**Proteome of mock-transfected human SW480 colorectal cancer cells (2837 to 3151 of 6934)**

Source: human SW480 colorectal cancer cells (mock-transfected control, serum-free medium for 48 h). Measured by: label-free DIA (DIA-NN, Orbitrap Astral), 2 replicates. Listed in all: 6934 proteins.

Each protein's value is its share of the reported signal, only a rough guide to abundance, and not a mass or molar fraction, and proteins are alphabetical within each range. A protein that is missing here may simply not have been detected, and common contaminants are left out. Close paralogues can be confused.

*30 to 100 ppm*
- AARSD1 [Q9BTE6]
- ABHD12 [Q8N2K0]
- ACAD8 [Q9UKU7]
- ACADSB [P45954]
- ACP2 [P11117]
- ACSF3 [Q4G176]
- ACSS2 [Q9NR19]
- ACYP1 [P07311]
- ADAM10 [O14672]
- AFDN [P55196]
- AHCTF1 [Q8WYP5]
- AIDA [Q96BJ3]
- AKAP9 [Q99996]
- AKT1S1 [Q96B36]
- ALG3 [Q92685]
- AMPD2 [Q01433]
- AMY1B/AMY1C/AMY1A/… [P0DTE7]
- ANKFY1 [Q9P2R3]
- ASCC2 [Q9H1I8]
- ASCC3 [Q8N3C0]
- ATE1 [O95260]
- ATG16L1 [Q676U5]
- ATG3 [Q9NT62]
- ATP1A3 [P13637]
- ATP6V0A2 [Q9Y487]
- AUH [Q13825]
- BABAM2 [Q9NXR7]
- BAX [Q07812]
- BCAM [P50895]
- BCAR1 [P56945]
- BCL10 [O95999]
- BCL9L [Q86UU0]
- BLOC1S3 [Q6QNY0]
- BMS1 [Q14692]
- CASP6 [P55212]
- CBS [P35520]
- CC2D1B [Q5T0F9]
- CCDC134 [Q9H6E4]
- CCDC22 [O60826]
- CCDC50 [Q8IVM0]
- CCDC6 [Q16204]
- CD46 [P15529]
- CDC16 [Q13042]
- CDC20 [Q12834]
- CDC27 [P30260]
- CDC42BPB [Q9Y5S2]
- CEBPB [P17676]
- CENPU [Q71F23]
- CEP170 [Q5SW79]
- CEP97 [Q8IW35]
- CERS6 [Q6ZMG9]
- CHMP7 [Q8WUX9]
- CKAP2 [Q8WWK9]
- CKS1B [P61024]
- CLIP1 [P30622]
- CLIP2 [Q9UDT6]
- CLPTM1 [O96005]
- CMTR1 [Q8N1G2]
- CNBP [P62633]
- COIL [P38432]
- COPG2 [Q9UBF2]
- CPD [O75976]
- CTSC [P53634]
- CWC15 [Q9P013]
- CYTH2 [Q99418]
- DCBLD2 [Q96PD2]
- DCTN4 [Q9UJW0]
- DCUN1D3 [Q8IWE4]
- DDI2 [Q5TDH0]
- DDX20 [Q9UHI6]
- DHRS7B [Q6IAN0]
- DHX35 [Q9H5Z1]
- DHX8 [Q14562]
- DIP2B [Q9P265]
- DMAC2 [Q9NW81]
- DNTTIP1 [Q9H147]
- DNTTIP2 [Q5QJE6]
- DPYSL3 [Q14195]
- DUSP23 [Q9BVJ7]
- DVL2 [O14641]
- EARS2 [Q5JPH6]
- ECHS1 [P30084]
- EEFSEC [P57772]
- ELOC [Q15369]
- EMC1 [Q8N766]
- EMC10 [Q5UCC4]
- EMC8 [O43402]
- ERMP1 [Q7Z2K6]
- FAM98A [Q8NCA5]
- FANCI [Q9NVI1]
- FASTKD5 [Q7L8L6]
- FKBP15 [Q5T1M5]
- FTO [Q9C0B1]
- GALNT2 [Q10471]
- GATAD2A [Q86YP4]
- GIT2 [Q14161]
- GMFB [P60983]
- GMNN [O75496]
- GNA13 [Q14344]
- GNPNAT1 [Q96EK6]
- GOLGA7 [Q7Z5G4]
- GOLGB1 [Q14789]
- GORASP1 [Q9BQQ3]
- GPALPP1 [Q8IXQ4]
- GPATCH8 [Q9UKJ3]
- GPRC5C [Q9NQ84]
- GPX7 [Q96SL4]
- GTF2H1 [P32780]
- GTF2H2C [Q6P1K8]
- GTPBP1 [O00178]
- GULP1 [Q9UBP9]
- GYS1 [P13807]
- HAGH [Q16775]
- HARS2 [P49590]
- HINT2 [Q9BX68]
- HMGA1 [P17096]
- HSPA2 [P54652]
- IAH1 [Q2TAA2]
- IBA57 [Q5T440]
- IFITM3 [Q01628]
- INCENP [Q9NQS7]
- IRF2BP1 [Q8IU81]
- ITCH [Q96J02]
- ITGAV [P06756]
- ITGB5 [P18084]
- ITPR3 [Q14573]
- JTB [O76095]
- KDM2A [Q9Y2K7]
- KIF22 [Q14807]
- KLHDC4 [Q8TBB5]
- KNSTRN [Q9Y448]
- KYAT3 [Q6YP21]
- LLGL2 [Q6P1M3]
- LPCAT1 [Q8NF37]
- LSM14B [Q9BX40]
- MAP3K20 [Q9NYL2]
- MAPKAPK2 [P49137]
- MCRS1 [Q96EZ8]
- MED1 [Q15648]
- MEN1 [O00255]
- METTL13 [Q8N6R0]
- MIPEP [Q99797]
- MORC2 [Q9Y6X9]
- MOSPD1 [Q9UJG1]
- MPZL1 [O95297]
- MRPL15 [Q9P015]
- MRPL39 [Q9NYK5]
- MRPL49 [Q13405]
- MRPL9 [Q9BYD2]
- MRPS12 [O15235]
- MRPS35 [P82673]
- MRRF [Q96E11]
- MTR [Q99707]
- MYEF2 [Q9P2K5]
- MYL6B [P14649]
- NAXD [Q8IW45]
- NDC1 [Q9BTX1]
- NDUFA5 [Q16718]
- NDUFS5 [O43920]
- NEDD4L [Q96PU5]
- NELFA [Q9H3P2]
- NFATC2IP [Q8NCF5]
- NGDN [Q8NEJ9]
- NIBAN1 [Q9BZQ8]
- NIPSNAP3A [Q9UFN0]
- NKAPL/NKAP [Q5M9Q1]
- NMI [Q13287]
- NOL12 [Q9UGY1]
- NOL4L [Q96MY1]
- NOP53 [Q9NZM5]
- NPM3 [O75607]
- NRBP1 [Q9UHY1]
- NSA2 [O95478]
- NSRP1 [Q9H0G5]
- NUCB2 [P80303]
- NUP58 [Q9BVL2]
- NUSAP1 [Q9BXS6]
- ORC6 [Q9Y5N6]
- OSBPL9 [Q96SU4]
- PAF1 [Q8N7H5]
- PBRM1 [Q86U86]
- PDXP [Q96GD0]
- PEAK1 [Q9H792]
- PHC2 [Q8IXK0]
- PHF23 [Q9BUL5]
- PHYHIPL [Q96FC7]
- PIGS [Q96S52]
- PIGU [Q9H490]
- PKLR [P30613]
- PKP4 [Q99569]
- PLA2G4A [P47712]
- PLCB3 [Q01970]
- PLEKHA5 [Q9HAU0]
- PLXNB2 [O15031]
- POLDIP3 [Q9BY77]
- POLR3F [Q9H1D9]
- PPFIA1 [Q13136]
- PPM1B [O75688]
- PPP1R9B [Q96SB3]
- PPP4R2 [Q9NY27]
- PPP6R1 [Q9UPN7]
- PRDM16 [Q9HAZ2]
- PRF1 [P14222]
- PRKCD [Q05655]
- PRKCI [P41743]
- PRKD3 [O94806]
- PROSER2 [Q86WR7]
- PRPF38A [Q8NAV1]
- PSME4 [Q14997]
- PTRH2 [Q9Y3E5]
- PTS [Q03393]
- PWP1 [Q13610]
- QTRT2 [Q9H974]
- RAB22A [Q9UL26]
- RABGGTA [Q92696]
- RAD21 [O60216]
- RAD51 [Q06609]
- RALGAPB [Q86X10]
- RALYL [Q86SE5]
- RARS2 [Q5T160]
- RBBP5 [Q15291]
- RBM27 [Q9P2N5]
- RBMX2 [Q9Y388]
- RDH13 [Q8NBN7]
- RNF20 [Q5VTR2]
- RP2 [O75695]
- RRAGC [Q9HB90]
- RSBN1L [Q6PCB5]
- RUFY1 [Q96T51]
- RUSF1 [Q96GQ5]
- RWDD1 [Q9H446]
- SDF4 [Q9BRK5]
- SEC23A [Q15436]
- SEC62 [Q99442]
- SEPTIN10 [Q9P0V9]
- SETD7 [Q8WTS6]
- SH3BP4 [Q9P0V3]
- SKP2 [Q13309]
- SLC25A19 [Q9HC21]
- SLC29A1 [Q99808]
- SLC30A1 [Q9Y6M5]
- SLC5A3 [P53794]
- SLC7A6OS [Q96CW6]
- SMAD5 [Q99717]
- SMARCA1 [P28370]
- SNAPIN [O95295]
- SNX8 [Q9Y5X2]
- SPATS2L [Q9NUQ6]
- SPIN1 [Q9Y657]
- SPTLC2 [O15270]
- ST14 [Q9Y5Y6]
- STAG1 [Q8WVM7]
- STK39 [Q9UEW8]
- STXBP6 [Q8NFX7]
- SULT1A1 [P50225]
- TACO1 [Q9BSH4]
- TAF12 [Q16514]
- TANC2 [Q9HCD6]
- TARS2 [Q9BW92]
- TBC1D5 [Q92609]
- TCAF1 [Q9Y4C2]
- TELO2 [Q9Y4R8]
- TERF2IP [Q9NYB0]
- TFCP2 [Q12800]
- TGOLN2 [O43493]
- THUMPD3 [Q9BV44]
- TIMM9 [Q9Y5J7]
- TMEM126A [Q9H061]
- TMEM70 [Q9BUB7]
- TOMM22 [Q9NS69]
- TOP2A [P11388]
- TOR1AIP2 [Q8NFQ8]
- TRAM1 [Q15629]
- TRIM47 [Q96LD4]
- TRMT1 [Q9NXH9]
- TRMT2A [Q8IZ69]
- TRRAP [Q9Y4A5]
- TTC19 [Q6DKK2]
- TUBGCP2 [Q9BSJ2]
- TUBGCP3 [Q96CW5]
- TXNL4A [P83876]
- UBE3C [Q15386]
- UBR5 [O95071]
- UBXN8 [O00124]
- UCKL1 [Q9NWZ5]
- URI1 [O94763]
- USP24 [Q9UPU5]
- USP47 [Q96K76]
- USP8 [P40818]
- UTP11 [Q9Y3A2]
- UTRN [P46939]
- VAMP7 [P51809]
- VPS33A [Q96AX1]
- VPS36 [Q86VN1]
- VPS45 [Q9NRW7]
- VPS51 [Q9UID3]
- VPS53 [Q5VIR6]
- WASF2 [Q9Y6W5]
- WDR44 [Q5JSH3]
- WDR5 [P61964]
- WLS [Q5T9L3]
- XAB2 [Q9HCS7]
- XPNPEP1 [Q9NQW7]
- XPO4 [Q9C0E2]
- XPO6 [Q96QU8]
- XRCC4 [Q13426]
- YLPM1 [P49750]
- ZC3H13 [Q5T200]
- ZC3H4 [Q9UPT8]
- ZDHHC20 [Q5W0Z9]
- ZFAND1 [Q8TCF1]
- ZFYVE19 [Q96K21]
- ZMIZ2 [Q8NF64]
- ZNF525 [Q8N782]
- ZNG1A [Q9BRT8]